Title: Zbtb7b Zinc finger and BTB domain-containing protein 7B, Mus musculus

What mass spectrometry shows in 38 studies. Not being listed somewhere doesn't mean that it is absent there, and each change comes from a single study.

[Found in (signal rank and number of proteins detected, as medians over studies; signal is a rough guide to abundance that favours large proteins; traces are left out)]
* hepatoma cells; #1700 of 8600 (1 study)
* naive CD4+ T cells; #1300 of 4500 (1 study)
* colon epithelial cells; #2300 of 6800 (3 studies, 1900 to 3800)
* intestinal epithelial cells; #2900 of 7300 (1 study)
* Hepa 1-6 cells; #3400 of 7800 (1 study)
* distal colon; #3000 of 6000 (1 study)
* blood myeloid cells; #3100 of 6000 (1 study)
* colon epithelium (Mus musculus with Citrobacter rodentium); #3200 of 6300 (1 study)
* ileum; #3200 of 6100 (1 study)
* bone marrow neutrophils; #2700 of 4200 (1 study)
* gastric epithelial cells; #2900 of 4400 (1 study)
* bone marrow inflammatory monocytes; #3600 of 6700 (1 study)
* proximal colon; #3400 of 5900 (1 study)
* immortalized bone marrow-derived macrophages; #3300 of 5100 (1 study)
* CD4+ T cells; #3800 of 6600 (6 studies, 2000 to 5100)
* lymph node T cells; #4000 of 7000 (1 study)
* liver; #4000 of 6400 (5 studies, 2300 to 6500)
* bone marrow-derived macrophages; #4700 of 7800 (1 study)
* intestine; #4700 of 7600 (3 studies, 2500 to 5100)
* Th2 cells; #5000 of 7200 (1 study)
* colon; #6400 of 9400 (2 studies, 6200 to 6600)
* kidney; #7300 of 11000 (1 study)

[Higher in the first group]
* primary CD4+ T cells from mice transduced with a Foxk1 vector vs primary CD4+ T cells from mice transduced with an empty vector | FOXK1 overexpression vs empty vector, both activated with CD3/CD28 for 24 h | 1.5× (n=4)
* primary CD4+ T cells from mice transduced with a Foxk1 vector vs primary CD4+ T cells from mice transduced with an empty vector | FOXK1 overexpression vs empty vector, both activated with CD3/CD28 for 48 h | 2× (n=4)
* in vitro activated cytotoxic T lymphocytes from mouse, maintained in IL-2 | Usp30 knockout vs wild type, IL-2 maintained | 2.1× (n=4)
* in vitro activated cytotoxic T lymphocytes from mouse, maintained in IL-2 | Usp30 knockout vs wild type, both restimulated with anti-CD3 for 4.5 h | 2.6× (n=4)
* in vitro activated cytotoxic T lymphocytes from mouse, maintained in IL-2 | Usp30 knockout vs wild type, both restimulated with anti-CD3 for 4.5 h plus cycloheximide | 3× (n=4)
* primary hepatocytes isolated from liver of adult male C57BL/6NTac mice and 2D-cultured vs liver of adult male C57BL/6NTac mice | 24 h 2D culture of primary hepatocytes vs whole liver | 5.9× (n=8)

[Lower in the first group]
* B cells purified from lymph nodes of adult C57BL/6 mice | anti-CD40 (40 h) vs naive | 7× (n=3)
* B cells purified from lymph nodes of adult C57BL/6 mice | anti-IgM + anti-CD40 + IL-4 (40 h) vs naive | 8.1× (n=3)
* mouse oocytes and preimplantation embryos | late 1-cell embryo vs MII oocyte | quantified only in MII oocyte (n=3)

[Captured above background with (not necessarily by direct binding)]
* anti-GFP pull-downs from nuclear extracts of mouse E14 embryonic stem cells | Mta2-GFP pull-down vs untagged control pull-down | quantified only in Mta2 bait (n=3, technical repeats)
* anti-GFP pull-downs from nuclear extracts of mouse E14 embryonic stem cells | Mta2-GFP pull-down vs untagged control pull-down, both after Mbd3 deletion | quantified only in Mta2 bait Mbd3 deleted (n=3, technical repeats)
* anti-PROX1 and control IgG chromatin pull-downs from crosslinked nuclear extracts of liver of adult C57BL/6N mice | PROX1 pull-down vs control IgG | 2.8× (n=4)